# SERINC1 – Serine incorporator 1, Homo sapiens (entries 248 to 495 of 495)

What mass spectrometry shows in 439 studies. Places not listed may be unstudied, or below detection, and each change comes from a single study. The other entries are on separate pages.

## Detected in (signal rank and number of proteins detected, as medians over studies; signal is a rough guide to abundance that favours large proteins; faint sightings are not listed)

- WM239A cells	rank 4600 of 7200 (1 study)
- medulloblastoma	rank 4700 of 7200 (1 study)
- A549 cells (Homo sapiens with Influenza A virus)	rank 5200 of 8800 (2 studies, 4900 to 5500)
- iPSC-derived cardiac cells	rank 4600 of 6800 (1 study)
- KBM-7 cells	rank 4800 of 7500 (1 study)
- gastric cancer cell lines	rank 4800 of 7500 (1 study)
- HCT116 cells	rank 5100 of 8300 (3 studies, 4400 to 7300)
- 293T cells	rank 4800 of 7600 (1 study)
- H460 cells	rank 4500 of 6500 (1 study)
- liver metastasis	rank 4700 of 7000 (1 study)
- Mast97 cells	rank 5200 of 8700 (1 study)
- embryoid bodies	rank 4800 of 7200 (1 study)
- 293T cells (Homo sapiens with Severe acute respiratory syndrome coronavirus 2)	rank 5000 of 7600 (1 study)
- NALM-6 cells	rank 5200 of 8100 (1 study)
- A375 cells	rank 5100 of 8000 (3 studies, 3200 to 5300)
- T24 cells	rank 5100 of 7700 (2 studies, 3800 to 6400)
- ARPE-19 cells	rank 5300 of 8300 (1 study)
- MAST109 cells	rank 5500 of 8700 (1 study)
- KCNR cells	rank 5500 of 8700 (1 study)
- HMy2.C1R cells	rank 5200 of 7700 (1 study)
- iPSC-derived dopaminergic neurons	rank 5500 of 8800 (1 study)
- Flp-In 293 cells	rank 5200 of 7700 (1 study)
- SEM cells	rank 5400 of 8100 (1 study)
- SW1463 cells	rank 5600 of 8600 (1 study)
- 1321N1 cells	rank 6300 of 11000 (1 study)
- embryonic stem cells	rank 5600 of 8400 (2 studies, 5000 to 6200)
- JJN-3 cells	rank 5900 of 8400 (1 study)
- prostate cancer cells	rank 6300 of 9600 (1 study)
- colorectal tumor	rank 6800 of 10000 (1 study)

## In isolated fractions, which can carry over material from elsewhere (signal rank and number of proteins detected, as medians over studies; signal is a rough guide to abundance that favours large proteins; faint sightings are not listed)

- IMR-90 cells, soluble fraction	rank 81 of 7100 (1 study)
- IMR-90 cells, insoluble fraction	rank 190 of 7300 (1 study)
- vascular smooth muscle cells, extracellular vesicles	rank 240 of 3900 (1 study)
- ARPE-19 cells, extracellular vesicles	rank 190 of 1700 (1 study)
- BxPC-3 cells, extracellular vesicles (Homo sapiens with Rattus norvegicus)	rank 150 of 960 (1 study)
- K562 cells, lysosomal insoluble fraction	rank 310 of 3600 (1 study)
- C91/PL cells, virions (Homo sapiens with Human T-lymphotropic virus 1)	rank 260 of 2100 (1 study)
- ARPE-19 cells, late endosomes	rank 290 of 2400 (1 study)
- PC-3 cells, extracellular vesicles	rank 160 of 670 (1 study)
- myoblasts, membranes	rank 370 of 3000 (1 study)
- MRC-5 cells, membranes	rank 370 of 2800 (1 study)
- COLO 205 cells, extracellular vesicles	rank 340 of 2100 (1 study)
- HEK293T cells, extracellular vesicles	rank 370 of 2100 (3 studies, 370 to 620)
- MDA-MB-231 cells, extracellular vesicles	rank 340 of 1800 (3 studies, 260 to 420)
- ARPE-19 cells, early endosomes	rank 420 of 2600 (1 study)
- MCF10A cells, extracellular vesicles	rank 270 of 1000 (1 study)
- Caco-2 cells, extracellular vesicles	rank 390 of 1700 (1 study)
- A549 cells, late endosomes (Homo sapiens with Influenza A virus)	rank 840 of 7200 (1 study)
- NGP cells, plasma membrane	rank 760 of 5500 (1 study)
- NBL-S cells, plasma membrane	rank 760 of 4800 (1 study)
- metastatic melanoma tissue, extracellular vesicles	rank 860 of 6000 (1 study)
- breast fibroblasts, extracellular vesicles	rank 480 of 1900 (1 study)
- HEK293T cells, lysosomes	rank 600 of 2700 (1 study)
- K562 cells, lysosomes	rank 830 of 3700 (1 study)
- SK-N-BE(2)-C cells, plasma membrane	rank 960 of 4900 (1 study)
- NB-EBC1 cells, plasma membrane	rank 1000 of 5000 (1 study)
- rhabdomyosarcoma cells, membranes	rank 930 of 3300 (1 study)
- A549 cells, early endosomes (Homo sapiens with Influenza A virus)	rank 1400 of 7400 (1 study)
- neuroblastoma xenograft, plasma membrane	rank 1100 of 4300 (1 study)
- brain white matter, myelin	rank 1100 of 4600 (1 study)
- BxPC-3 cells, extracellular vesicles	rank 1000 of 3600 (2 studies, 130 to 1900)
- SK-N-AS cells, plasma membrane	rank 1100 of 4400 (1 study)
- IMR-5 cells, plasma membrane	rank 1200 of 4500 (1 study)
- SH-SY5Y cells, plasma membrane	rank 1300 of 4600 (1 study)
- glioblastoma cells, mitochondria-associated membranes	rank 1900 of 7500 (1 study)

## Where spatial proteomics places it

- Golgi apparatus, including endosome and lysosome (UniProt gives endoplasmic reticulum)	HCC827 cells, MCF7 cells, NCI-H322 cells, U251 cells
- cytoplasm (UniProt gives endoplasmic reticulum)	MRC-5 cells, fibroblasts

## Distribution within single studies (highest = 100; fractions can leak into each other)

- pleura cancer cell lines 100, central nervous system cancer cell lines 81, kidney cancer cell lines 73, pancreas cancer cell lines 69, down to haematopoietic and lymphoid cancer cell lines 27
- BT-549 cells 100, LCC2 cells 29, HCC1954 cells 28, SK-BR-3 cells 27, down to HCC70 cells 18
- BT-549 cells 100, HCC1937 cells 54, MDA-MB-468 cells 52, SUM185PE cells 46, down to MDA-MB-453 cells 39
- hepatic stellate cells 100, liver sinusoidal endothelial cells 23, hepatocytes 22, Kupffer cells 14
- foreskin fibroblasts 100, embryoid bodies 27, induced pluripotent stem cells 21
- SK-MEL-3 cells 100, G-361 cells 45, SK-MEL-1 cells 40, RPMI-7951 cells 40, down to A375 cells 25
- COR-L24 cells 100, TT cells 9, SU.86.86 cells 8, KYSE-270 cells 4
- HEK293T cells 100, CAL-33 cells 86, SK-N-AS cells 54, Jurkat cells 40
- BLM cells 100, MCF7 cells 90, SK-MEL-2 cells 71, LPS141 cells 68, down to Jurkat cells 24
- PANC-1 cells 100, AsPC-1 cells 65, HPAC cells 47, Panc 10.05 cells 42, down to SW1990 cells 13
- GIN31 cells membranes 100, GIN8 cells membranes 53, astrocytes membranes 41, GIN28 cells membranes 38
- BT-549 cells 100, MDA-MB-231 cells 54, MCF10A cells 16
- fractions of MDA-MB-231 cells: small extracellular vesicles 100, blebbisomes 73, large extracellular vesicles 47, motile vesicles 42

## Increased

- human A375 melanoma cells | CR-1-31-B (10 nM, 36 h) vs DMSO | 2.8-fold (n=4)
- extracellular vesicles isolated from human amniotic fluid | term vs second trimester gestation | 2.9-fold (n=6)
- human ASC/TERT1 adipose-derived mesenchymal stem cells carrying an empty vector | osteogenic induction for 14 days vs growth medium (day 0), mock control cells | 2-fold (n=3)
- human BT-549 breast cancer cells vs human MCF-10A breast epithelial cells | BT-549 triple-negative breast cancer cells vs non-tumorigenic MCF-10A cells | 6.2-fold (n=9)
- primary human coronary artery endothelial cells cultured for 7 days | 1% O2 vs 20% O2 for 7 days | 7.6-fold (n=5)
- 10-week cortical organoids differentiated from human induced pluripotent stem cells vs human induced pluripotent stem cells (UCLiOO017-A-1 line) | cortical organoids (IDMA medium) vs undifferentiated iPSCs | 3.5-fold (n=3)
- 10-week cortical organoids differentiated from human induced pluripotent stem cells vs human induced pluripotent stem cells (UCLiOO017-A-1 line) | cortical organoids (BrainPhys medium) vs undifferentiated iPSCs | 4-fold (n=3)
- cultured human cells | covalent PIN1 inhibitor CL41 vs DMSO | 1.4-fold (n=2)
- cultured human cells (FamC set) | Torin plus ATR inhibitor vs Torin alone | 2-fold (n=4)
- cultured human cells (FamB set) | Torin plus ATR inhibitor vs Torin alone | 2.3-fold (n=4)
- cultured human cells | STM METTL3 inhibitor vs DMSO | 1.5-fold (n=4)
- human neural stem cells differentiated in culture for 14 days vs human neural stem cells in culture | 14 days of differentiation (PBS) vs undifferentiated | 1.9-fold (n=3)
- human neocortex-derived neuroepithelial stem cell cultures | 30 days of differentiation vs undifferentiated stem cells | 2-fold (n=3)
- human neocortex-derived neuroepithelial stem cell cultures | 60 days of differentiation vs undifferentiated stem cells | 1.9-fold (n=3)
- human neocortex-derived neuroepithelial stem cell cultures | 90 days of differentiation vs undifferentiated stem cells | 2.2-fold (n=3)
- human neocortex-derived neuroepithelial stem cell cultures | 120 days of differentiation vs undifferentiated stem cells | 1.6-fold (n=2)
- patient-derived GNS166 glioma stem cells cultured as adherent neural stem cell cultures | 5 µM FRB44 vs untreated | 2-fold (n=4)
- human GSC456 glioblastoma stem cells | YRDC knockdown vs control knockdown, both in high threonine medium | 1.3-fold (n=4)
- human HCC827 lung adenocarcinoma cells | gefitinib-resistant HCC827/GR vs parental HCC827 | 1.7-fold (n=3)
- human HCT116 cells with auxin-inducible degron-tagged UPF1 | auxin-induced UPF1 depletion (12 h) vs DMSO | 1.5-fold (n=3)
- human HCT116 cells with auxin-inducible degron-tagged UPF1 | auxin-induced UPF1 depletion (15 h) vs DMSO | 1.7-fold (n=5)
- human HCT116 cells with auxin-inducible degron-tagged UPF1 | auxin-induced UPF1 depletion (18 h) vs DMSO | 2-fold (n=5)
- human HCT116 cells with auxin-inducible degron-tagged UPF1 | auxin-induced UPF1 depletion (24 h) vs DMSO | 2.1-fold (n=4)
- human HEK293 cells | AOX expression in COX6B1 knockout vs COX6B1 knockout | 1.8-fold (n=3)
- human HEK293T cells | chronic heat stress 39 °C for 1 day vs 37 °C, wild type | 1.9-fold (n=3)
- human HEK293T cells | chronic heat stress 39 °C for 4 days vs 37 °C, Hsp90α knockout | 3.2-fold (n=3)
- human HEK293T cells | MG132 vs DMSO in complete medium | 4.1-fold (n=4)
- human HEK293T cells | MG132 vs DMSO in cysteine-free medium | 4.4-fold (n=4)
- lysosomes purified from human HEK293T cells | LYSET knockout vs wild type | 5.4-fold (n=3)
- human HepG2 cells | simvastatin (25 µM, 48 h) vs vehicle control | 3.8-fold (n=3, technical repeats)
- human HFF-1 foreskin fibroblasts | HCMV infection (72 h) vs mock, in wild-type cells | 1.7-fold (n=4)
- human HMC3 microglial cells | Torin2 (24 h) vs DMSO | 2.5-fold (n=3)
- human HT-1080 fibrosarcoma cells | elesclomol with CuCl2 vs vehicle (DMSO) | 1.5-fold (n=3)
- human HT-1080 fibrosarcoma cells | RSL3 vs vehicle (DMSO) | 1.6-fold (n=3)
- human Huh7 hepatoma cells | 10 mM FAC with copper vs untreated | 1.6-fold (n=4)
- human Huh7.5 hepatoma cells transduced with lentivirus | dengue virus 2 infection vs mock, in empty-vector control cells | 3.5-fold (n=5)
- human imBMEP-A immortalized bone marrow erythroid progenitor cells | day 7 vs day 0 of differentiation | 1.7-fold (n=8)
- human hiPSC-derived Ngn2-induced neurons vs human hiPSCs | Ngn2-induced neurons (18 days) vs hiPSCs | 2.7-fold (n=2)
- H9 human embryonic stem cells differentiating into induced neurons by NGN2 induction | day 1 vs day 0 of neuronal differentiation | 2-fold (n=2)
- H9 human embryonic stem cells differentiating into induced neurons by NGN2 induction | day 2 vs day 0 of neuronal differentiation | 2-fold (n=2)
- H9 human embryonic stem cells differentiating into induced neurons by NGN2 induction | day 4 vs day 0 of neuronal differentiation | 2.1-fold (n=2)
- H9 human embryonic stem cells differentiating into induced neurons by NGN2 induction | day 6 vs day 0 of neuronal differentiation | 2.5-fold (n=2); this study has 3 more such comparisons
- human iPSC-derived cells carrying doxycycline-inducible NGN2, cultured feeder-free | day 7 of neuronal induction vs undifferentiated iPSCs | 6.1-fold (n=3)
- human iPSC-derived cells carrying doxycycline-inducible NGN2, cultured feeder-free | day 14 of neuronal induction vs undifferentiated iPSCs | 6.6-fold (n=3)
- human induced pluripotent stem cells differentiated into keratinocytes in culture | day 17 of differentiation vs day 0 | 1.6-fold (n=5)
- human KOLF2.1J iPSCs differentiated into neurons in culture | day 3 of neuronal differentiation vs undifferentiated iPSCs | 1.5-fold (n=5)
- human KOLF2.1J iPSCs differentiated into neurons in culture | day 7 of neuronal differentiation vs undifferentiated iPSCs | 5.4-fold (n=5)
- human KOLF2.1J iPSCs differentiated into neurons in culture | day 10 of neuronal differentiation vs undifferentiated iPSCs | 6.8-fold (n=5)
- human KOLF2.1J iPSCs differentiated into neurons in culture | day 14 of neuronal differentiation vs undifferentiated iPSCs | 8.2-fold (n=5); this study has 2 more such comparisons
- human jejunal enteroids derived from adult stem cells | apical-out suspension culture vs Matrigel culture, both in differentiation medium for 6 days | 2.1-fold (n=4)
- human K029A melanoma cells | pitavastatin (24 h) vs DMSO, in BRAF-inhibitor resistant cells | 1.3-fold (n=3)
- human K029A melanoma cells | chronic BRAF-inhibitor resistant vs parental, both DMSO-treated | 2-fold (n=3)
- human K562 leukemia cells | CDS2 knockout vs control sgRNA | 2.6-fold (n=4)
- lysosomes isolated by Lyso-IP from human K562 CRISPRi cells (total lysosomal extract) | MYLIP knockdown vs non-targeting control | 1.9-fold (n=3)
- lysosomes isolated by Lyso-IP from human K562 CRISPRi cells (total lysosomal extract) | ATP6V1E1 knockdown vs non-targeting control | 1.8-fold (n=3)
- immortalized human KM155C25 skeletal muscle satellite cells | differentiation day 3 (72 h) vs proliferating myoblasts (day -1) | 1.3-fold (n=3)
- immortalized human KM155C25 skeletal muscle satellite cells | differentiation day 4 (96 h) vs proliferating myoblasts (day -1) | 1.7-fold (n=3)
- human LNCaP cells grown in charcoal-stripped serum medium | 10 nM R1881 vs ethanol vehicle | 1.9-fold (n=3)
- human LUHMES cells differentiated towards neurons in culture | day 15 of differentiation vs day 0, wild type | quantified only in WT day 15 (n=3)
- membrane proteins from human lung adenocarcinoma cell lines | CL1-5 cell line vs CL1-0 cell line | 3.4-fold (n=3)
- human MCF10A cells | TGF-β1 (10 days) vs untreated | 1.7-fold (n=2)
- human MDA-MB-231 breast cancer cells | PLXNB2 siRNA knockdown vs control siRNA, both as clusters | 1.7-fold (n=3)
- human MDA-MB-231 triple-negative breast cancer cells | cisplatin-resistant vs cisplatin-sensitive | 1.9-fold (n=3)
- human MDA-MB-231 triple-negative breast cancer cells | cisplatin-resistant vs cisplatin-sensitive | 1.7-fold (n=3)
- human MDA-MB-231 breast cancer cells | palbociclib (7 days) vs DMSO, in serum-containing medium | 3.4-fold (n=2)
- human MDA-MB-231 breast cancer cells | palbociclib (7 days) vs DMSO, serum-free medium for the last 24 h | 2-fold (n=3)
- serum-free culture medium of human MDA-MB-231 breast cancer cells | palbociclib (7 days) vs DMSO | 2.9-fold (n=3)
- human MDA-MB-231 breast cancer cells vs human MCF-10A breast epithelial cells | MDA-MB-231 triple-negative breast cancer cells vs non-tumorigenic MCF-10A cells | 3.3-fold (n=9)
- human MDA-MB-231 triple-negative breast cancer cells | radioresistant vs parental (radiosensitive) | 1.7-fold (n=3)
- human MIA PaCa-2 pancreatic cancer cells | JPH203 plus MK-2206 vs JPH203 alone | 1.8-fold (n=3)
- human MIA PaCa-2 pancreatic cancer cells | hydroxychloroquine vs water control | quantified only in HCQ (n=3)
- primary human myotubes differentiated in culture from skeletal muscle myoblasts in serum-free medium | day 10 vs day 1 of differentiation, without IGF1 | 2-fold (n=4)
- primary human myotubes differentiated in culture from skeletal muscle myoblasts in serum-free medium | day 10 vs day 1 of differentiation, with IGF1 | 1.9-fold (n=4)
- human OCI-Ly18 diffuse large B cell lymphoma cells | DOT1L inhibitor plus EZH2 inhibitor vs DMSO | 1.6-fold (n=4)
- human OCI-Ly7 diffuse large B cell lymphoma cells | EZH2 inhibitor vs DMSO | 1.7-fold (n=4)
- human OMM2.5 uveal melanoma cells expressing Cas9 with a doxycycline-inducible CDS2 sgRNA | doxycycline-induced CDS2 knockout vs DMSO vehicle | 1.4-fold (n=3)
- human PANC-1 pancreatic cancer cells | RMC-7977 (168 h) vs DMSO | 1.6-fold (n=3)
- human SH-SY5Y neuroblastoma cells | retinoic acid in 10% FBS for 6 days vs undifferentiated | 1.7-fold (n=3)
- human SH-SY5Y neuroblastoma cells | retinoic acid then retinoic acid plus TPA in 10% FBS for 6 days vs undifferentiated | 2.3-fold (n=3)
- human SH-SY5Y neuroblastoma cells | differentiation for 10 days vs undifferentiated, wild type | 2.1-fold (n=3)
- human SK-N-BE2 neuroblastoma cells expressing Cas9 | MPP8 knockout vs non-targeting control | 1.5-fold (n=3)
- intact dorsal forebrain-enriched telencephalic organoids grown from human H9 embryonic stem cells | day 90 vs day 60 | 1.3-fold (n=3)
- PMA-differentiated human THP-1 macrophages vs human THP-1 cells | PMA-differentiated M0 macrophages vs undifferentiated THP-1 monocytes | 2.2-fold (n=3)
- small extracellular vesicles from human triple-negative breast cancer cells | chloroquine vs untreated | 2.3-fold (n=3)
- small extracellular vesicles from human triple-negative breast cancer cells | chloroquine vs untreated, both in MAP1LC3B knockout | 2-fold (n=2)
- human naive pluripotent stem cells differentiated in 2D culture toward trophectoderm | 2% DMSO vs N2B27 medium without DMSO | 1.6-fold
- primary human umbilical vein endothelial cells (HUVEC) | 1 mM glyoxal (48 h) vs untreated | 1.7-fold (n=4)
- human umbilical vein endothelial cells (HUVEC) cultured under flow or static conditions | laminar shear stress vs static | 2.2-fold (n=4)
- human umbilical vein endothelial cells (HUVEC) cultured under flow or static conditions | oscillatory shear stress vs static | 1.8-fold (n=4)

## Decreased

- human 22Rv1 prostate cancer cells vs human RWPE-1 benign prostate epithelial cells | 22Rv1 prostate cancer cells vs benign RWPE-1 cells, both in MEM | 1.6-fold (n=3)
- brain organoids derived from human induced pluripotent stem cells | prototypic OROV BeAn infection vs mock | 5.7-fold (n=3)
- surgically resected breast tissue from patients with triple-negative breast cancer | triple-negative breast tumor vs matched adjacent non-tumor tissue | 1.6-fold (n=9)
- human Calu-3 cells | SARS-CoV-2 infection (24 h) vs mock | 1.6-fold (n=3)
- human Calu-3 lung adenocarcinoma cells | alpha variant SARS-CoV-2 (3 days) vs not infected | 1.4-fold (n=3)
- human HCT116 colon cancer cells | 40 µM berberine vs DMSO control | quantified only in control (n=3, technical repeats)
- human HEK293 cells | FLAG-UPF3A overexpression vs wild type | quantified only in wild type (n=4)
- human HEK293 cells | BI03058451 (1 µM, 24 h) vs DMSO | 1.5-fold (n=3)
- human HEK293 cells | cycloheximide (100 µg/ml, 24 h) vs DMSO | 1.5-fold (n=3)
- human HEK293 cells | CC-885 (1 µM, 24 h) vs DMSO | 1.4-fold (n=3)
- human HEK293 cells | COX6B1 knockout vs wild type | 1.6-fold (n=3)
- mitochondria isolated from human HEK293T cells | CRISTA (SMIM26) knockout vs scramble control | 1.9-fold (n=4)
- 3D spheroids of primary human hepatocytes | serum-free substitute vs fetal bovine serum at seeding, 3 weeks culture | 1.6-fold (n=4)
- human HMC3 microglial cells | narciclasine (24 h) vs DMSO | 1.9-fold (n=3)
- human induced pluripotent stem cells 201B7 vs human dermal fibroblasts HDF1388 in culture | iPSC 201B7 vs parental dermal fibroblasts | 3.5-fold (n=3)
- small extracellular vesicles from the supernatant of human iPSC-derived astrocytes | TNFα and IL-1β stimulation (14 days) vs unstimulated | 1.9-fold (n=5)
- macrophages differentiated from human induced pluripotent stem cells | IFNγ plus LPS (48 h) vs untreated | 3.1-fold (n=3)
- macrophages differentiated from human induced pluripotent stem cells | IFNγ plus LPS vs IL-4 (48 h) | 2.8-fold (n=3)
- human iPSC-derived (KOLF2.1J) neurons differentiated for 21 days | HSV-1 (MOI 1, 5 days) vs mock infection | 2-fold (n=3)
- human K029A melanoma cells | pitavastatin plus GGPP vs pitavastatin alone, in BRAF-inhibitor resistant cells | 1.3-fold (n=3)
- human LNCaP prostate cancer cells vs human RWPE-1 benign prostate epithelial cells | LNCaP prostate cancer cells vs benign RWPE-1 cells, both in MEM | 1.9-fold (n=3)
- human MDA-MB-231 breast cancer cells | Melbourne Medium vs conventional DMEM, both in 2D culture | 2.1-fold (n=4)
- WHO grade I meningioma tumour tissue from patients | formalin-fixed paraffin-embedded vs fresh frozen preservation | 2-fold (n=8)
- extracellular vesicles secreted by human MOLM-14 acute myeloid leukemia cells | 100 nM crenolanib vs DMSO control | 1.6-fold (n=3)
- extracellular vesicles secreted by human MOLM-14 acute myeloid leukemia cells | 10 nM crenolanib plus 50 nM HPI-1 vs DMSO control | 1.6-fold (n=3)
- in vitro polarized macrophages derived from blood monocytes of healthy donors | M1 polarization (LPS + IFN-gamma) vs M2 polarization (IL-4 + IL-13) | 2.7-fold (n=3)
- human pancreatic ductal adenocarcinoma cells | sotorasib (3 days) vs DMSO | 1.8-fold (n=3)
- human PC-3 prostate cancer cells | long-term zinc treatment vs untreated | 2-fold (n=3)
- human RD embryonal rhabdomyosarcoma cells | STAU1 knockdown vs control | 1.6-fold (n=3)
- human induced pluripotent stem cell-derived retinal pigment epithelium monolayers | 12 h after enzymatic dissociation vs undissociated monolayer | 1.4-fold (n=3)
- human induced pluripotent stem cell-derived retinal pigment epithelium monolayers | 48 h after enzymatic dissociation vs undissociated monolayer | 1.7-fold (n=3)
- human U937 promonocytic cells | DON plus prostratin vs untreated | 1.3-fold (n=3)

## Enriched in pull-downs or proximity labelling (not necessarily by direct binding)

- anti-EED pull-downs from human fibroblasts vs anti-IgG pull-downs from human fibroblasts | EED pull-down vs IgG control, cycling cells | quantified only in Cycling EED (n=3)
- anti-HA pull-downs from human glioblastoma cells | CD47 pull-down vs control vector | 7.4-fold (n=3)
- anti-FLAG pull-downs from human HaCaT keratinocytes expressing FLAG-tagged dengue virus envelope protein | E273T envelope pull-down vs control pull-down | quantified only in HaCaT E273T (n=3)
- lysosome immunoprecipitations from human 293T cells expressing tagged TMEM192 | TMEM192-3xHA vs TMEM192-2xFLAG IP, in parental cells | quantified only in PAR HA LysoIP (n=4)
- probe-labelled, click-enriched proteins from human HEK293T cells overexpressing ZDHHC15 | ZDHHC15(Y184G) vs wild-type ZDHHC15, both labelled with 20-cPr probe | 3.2-fold (n=4)
- probe-labelled, click-enriched proteins from human HEK293T cells overexpressing ZDHHC7 | ZDHHC7(L57G) vs wild-type ZDHHC7, both labelled with 20-Bz probe | 2.5-fold (n=4)
- NeutrAvidin pull-downs of clicked lipid-probe-labelled proteins from human HEK293T cells | YnPal probe vs palmitic acid control | quantified only in YnPal wild type (n=2)
- Virotrap particle anti-FLAG pull-downs from human HEK293T cells | UBXN6 full-length pull-down vs eDHFR control | 2.3-fold (n=3)
- Virotrap particle anti-FLAG pull-downs from human HEK293T cells | PXN full-length pull-down vs eDHFR control | 2.2-fold (n=3)
- Virotrap particle anti-FLAG pull-downs from human HEK293T cells | PXN N-terminal proteoform pull-down vs eDHFR control | 2.6-fold (n=3)
- acyl-biotin exchange pull-downs from human HEK293T cells | with hydroxylamine vs without hydroxylamine | 17-fold (n=2)
- click chemistry streptavidin pull-downs (hydroxylamine eluted) from human HEK293T cells | alk-16 labelling vs DMSO, both hydroxylamine eluted | quantified only in alk-16 (n=3)
- probe-labelled, click-enriched proteins from human MDA-MB-231 cells overexpressing ZDHHC20 | ZDHHC20(Y181G) vs wild-type ZDHHC20, both labelled with 18-Bz probe | 3.9-fold (n=4)
- human Group 3 medulloblastoma cells | NDP52 IP vs control IP, both irradiated | 2.5-fold (n=3)
- anti-galectin-9 immunoprecipitates from human monocyte-derived dendritic cells vs anti-IgG isotype control immunoprecipitates from human monocyte-derived dendritic cells | galectin-9 IP vs isotype IgG IP | quantified only in Gal9 IP (n=3)
- probe-labelled, click-enriched proteins from human PANC-1 cells overexpressing ZDHHC15 | ZDHHC15(Y184G) vs wild-type ZDHHC15, both labelled with 20-cPr probe | 5.8-fold (n=4)
- probe-labelled, click-enriched proteins from human PANC-1 cells overexpressing ZDHHC20 | ZDHHC20(Y181G) vs wild-type ZDHHC20, both labelled with 18-Bz probe | 3.2-fold (n=4)

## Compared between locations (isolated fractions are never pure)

- Homo sapiens A549 cells | late vs early endosomes, infected without amphotericin B | 2-fold higher (n=3)
- Homo sapiens CD4+ T cells | membrane/organelle fraction vs cytosol, resting cells | 4-fold higher (n=3)
- Homo sapiens | fibroblasts vs iPSCs | 4.2-fold higher (n=3)
- Homo sapiens foreskin fibroblasts | nuclear vs cytoplasmic fraction, mock-infected | 2.2-fold higher (n=3)
- Homo sapiens plasma membrane | HBMEC/ciB vs hCMEC/D3 plasma membrane | 3.1-fold lower (n=3)
- Homo sapiens HEK293F cells | nuclear fraction vs cytoplasmic fraction | 2.4-fold lower (n=4)
- Homo sapiens | hepatic stellate cells vs hepatocytes | 4.7-fold higher (n=3)
- Homo sapiens iPSC-derived cortical neurons | neurites vs somata, wild-type ZNF804A | 2.3-fold higher (n=5)
- extracellular vesicles from conditioned medium of human Jurkat cells | 100,000 g pellet vs 10,000 g pellet | 1.8-fold higher (n=3)
- extracellular vesicles from human MDA-MB-231 breast cancer cells | MoVes vs small EVs | 2.3-fold lower (n=3)
- Homo sapiens | RKO cells vs iPSCs | 1.6-fold higher (n=3)

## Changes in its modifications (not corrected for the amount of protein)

- S348 phosphorylation (Q9NRX5): human RPE-1 retinal pigment epithelial cells | kinase-dead DYRK1A(K188R)-SFB vs wild-type DYRK1A-SFB overexpression | 1.4-fold lower (n=4)
- S351 phosphorylation (Q9NRX5): human retinal pigment epithelial cells | okadaic acid vs untreated | 1.5-fold higher (n=3)
- S351 phosphorylation (Q9NRX5): human RPE-1 retinal pigment epithelial cells | DYRK1A(WT)-SFB overexpression vs parental | 1.3-fold higher (n=4)
- S351 phosphorylation (Q9NRX5): human RPE-1 retinal pigment epithelial cells | kinase-dead DYRK1A(K188R)-SFB vs wild-type DYRK1A-SFB overexpression | 1.5-fold lower (n=4)
- S361 phosphorylation (Q9NRX5): human pancreatic ductal adenocarcinoma cells | copanlisib plus subasumstat (24 h) vs vehicle control (24 h) | 3.2-fold higher (n=3)
- S361 phosphorylation (Q9NRX5): human skin-derived mast cells cultured from skin | SCF (8 min) vs untreated | 1.7-fold higher (n=3)
- S361 phosphorylation (Q9NRX5): human skin-derived mast cells cultured from skin | SCF (30 min) vs untreated | 1.8-fold higher (n=3)
- S361 phosphorylation (Q9NRX5): human skin-derived mast cells cultured from foreskin tissue | SCF (8 min) vs untreated | 1.7-fold higher (n=3)
- S361 phosphorylation (Q9NRX5): human skin-derived mast cells cultured from foreskin tissue | SCF (30 min) vs untreated | 1.8-fold higher (n=3)
- S364 phosphorylation (Q9NRX5): human pancreatic ductal adenocarcinoma cells | copanlisib plus subasumstat (24 h) vs vehicle control (24 h) | 2.2-fold higher (n=3)
- S364 phosphorylation (Q9NRX5): human retinal pigment epithelial cells | okadaic acid vs untreated | 1.3-fold lower (n=3)
- S364 phosphorylation (Q9NRX5): human RPE-1 retinal pigment epithelial cells | DYRK1A(WT)-SFB overexpression vs parental | 1.4-fold higher (n=4)
- S364 phosphorylation (Q9NRX5): human RPE-1 retinal pigment epithelial cells | kinase-dead DYRK1A(K188R)-SFB vs wild-type DYRK1A-SFB overexpression | 1.7-fold lower (n=4)
- S364 phosphorylation (Q9NRX5): differentiated human SGBS adipocytes at day 12 | 2 µM rosiglitazone vs solvent control | 1.5-fold lower (n=4)
- T345 phosphorylation (Q9NRX5): human ML-1 cells | 10% serum (10 min) vs untreated | 10-fold lower (n=4)
- T347 phosphorylation (Q9NRX5): human pancreatic ductal adenocarcinoma cells | copanlisib plus subasumstat (24 h) vs vehicle control (24 h) | 2-fold higher (n=3)
- T347 and/or S351 phosphorylation (Q9NRX5): human HEK293 cells | 14H SGK inhibitor vs DMSO, both with IGF1 | 1.4-fold lower (n=3)
- T352 phosphorylation (Q9NRX5): human pancreatic ductal adenocarcinoma cells | copanlisib plus subasumstat (24 h) vs vehicle control (24 h) | 1.7-fold higher (n=3)
- T352 phosphorylation (Q9NRX5): human RPE-1 retinal pigment epithelial cells | DYRK1A(WT)-SFB overexpression vs parental | 1.6-fold higher (n=4)
- T352 phosphorylation (Q9NRX5): human RPE-1 retinal pigment epithelial cells | kinase-dead DYRK1A(K188R)-SFB vs wild-type DYRK1A-SFB overexpression | 1.7-fold lower (n=4)